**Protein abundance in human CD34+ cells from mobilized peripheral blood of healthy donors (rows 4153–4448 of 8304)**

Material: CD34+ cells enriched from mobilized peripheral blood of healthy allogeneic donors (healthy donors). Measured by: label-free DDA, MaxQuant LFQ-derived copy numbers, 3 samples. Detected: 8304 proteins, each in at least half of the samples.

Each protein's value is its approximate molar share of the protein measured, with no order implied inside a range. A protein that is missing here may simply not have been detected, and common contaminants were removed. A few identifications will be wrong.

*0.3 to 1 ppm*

• A1BG
• ABITRAM
• ABRAXAS1
• ACOX1
• ACY3
• AGPAT2
• ALG2
• ALKBH4
• ANAPC1
• ANAPC13
• ANKFY1
• ANKLE2
• ANKRD28
• ARFGEF1
• ARFIP2
• ARMCX1
• ARMT1
• ARVCF
• ASCC3
• ATM
• BCL2L1
• BECN1
• BOD1L1
• BRD2
• C2CD5
• CAMK2D
• CANT1
• CARD8
• CARMIL2
• CCDC117
• CCDC127
• CD300A
• CD9
• CDA
• CEP170
• CEPT1
• CFAP298
• CFAP410
• CHST13
• CIB1
• CIZ1
• CLASP1
• CLASP2
• CLU
• CNOT6L
• COA5
• COG4
• COG5
• COG7
• COX11
• DCAF1
• DDX10
• DDX28
• DHX8
• DIAPH2
• DIS3L2
• DNAJC10
• DOHH
• E2F4
• EIF2B5
• EIF4E3
• EIF4EBP2
• ELAVL4
• ERC1
• ERCC3
• ERGIC3
• ERO1B
• FGR
• FLNC
• FN3K
• FNBP4
• FOCAD
• FOS
• FOXP1
• FYB1
• FYTTD1
• GBF1
• GBP3
• GCSAML
• GEMIN2
• GEMIN8
• GET4
• GFM2
• GGA1
• GGA3
• GIMAP4
• GIMAP5
• GLMN
• GMEB1
• GMEB2
• GNA15
• GOLGB1
• GOLIM4
• GOSR2
• GPAT3
• GPATCH11
• GPSM1
• GRK6
• GTF2H2/GTF2H2C
• GTPBP6
• HACD4
• HAUS4
• HAX1
• HDAC6
• HEATR3
• HNMT
• HSF1
• IDNK
• IFIT1
• IGLL1
• IKBIP
• INO80C
• INO80E
• INPPL1
• INTS11
• INTS9
• IRF9
• ISG20
• ISG20L2
• ITGB3
• ITPR1
• ITSN2
• JMJD6
• KCTD18
• KDELR1
• LBH
• LENG8
• LEO1
• LIN52
• LPGAT1
• LRSAM1
• LSG1
• LUZP1
• LYL1
• MAGED2
• MAN2C1
• MAP2K7
• MAPK9
• MARK2
• MARVELD1
• MAZ
• MED21
• MEST
• MFN1
• MIEF1
• MIF4GD
• MKI67
• MMP8
• MPHOSPH8
• MPLKIP
• MRM1
• MRPL35
• MSL1
• MTF2
• MTIF2
• MTM1
• MTMR12
• MTRES1
• MYCBP2
• MYO9B
• NAA25
• NAA38
• NBEAL2
• NDRG3
• NDUFAF7
• NEMF
• NFATC2IP
• NFKB2
• NFKBIB
• NHLRC2
• NKIRAS2
• NME7
• NOL12
• NSMCE2
• NUFIP2
• NUP42
• OPTN
• ORM2
• PALS2
• PARS2
• PDK2
• PDLIM7
• PHF14
• PHF23
• PIGU
• PIK3R4
• PMS2
• PNPLA6
• POLR2M
• POLR3C
• POLR3D
• POP4
• PRMT6
• PRPF18
• PRRC2A
• PTEN
• PTGR1
• PTPN18
• PTPRE
• PXK
• PYCR1
• QPCTL
• RASA1
• RBM33
• RBMS1
• RCC1L
• REL
• RETREG3
• RFK
• RFX1
• RFXAP
• RIN3
• RNF181
• RNF31
• RNGTT
• RPP25
• RPS6KB1
• RPTOR
• RPUSD3
• RRAGB
• RRM2B
• RSBN1
• RSRC1
• RTN1
• SAP130
• SCFD2
• SCO2
• SCPEP1
• SDE2
• SEC24A
• SELENOT
• SETD1A
• SETMAR
• SFSWAP
• SFT2D3
• SGF29
• SGK3
• SHTN1
• SLC25A29
• SLC2A5
• SLC30A9
• SMYD3
• SNRNP35
• SNX20
• SP1
• SPG7
• SSH3
• STX8
• SUPT4H1
• SURF6
• SUZ12
• TAMM41
• TATDN3
• TBC1D2B
• TBP
• TGOLN2
• THUMPD3
• TLK2
• TMEM106B
• TMEM165
• TMEM38B
• TOMM40L
• TRAPPC2/TRAPPC2B
• TRIM24
• TRIM47
• TRNAU1AP
• TRRAP
• TRUB1
• TSC22D1
• TSEN54
• TSSC4
• TTC27
• TUBGCP4
• UBAC1
• UBAP2
• UBE4B
• UNK
• USF2
• UTP23
• UTRN
• VAMP4
• VMP1
• VPS37A
• VPS53
• VSIR
• VTI1A
• WDR26
• XRN1
• YME1L1
• ZC3H13
• ZKSCAN1
• ZMYM4
• ZNF185
• ZNF579
• ZNF691
• ZNF768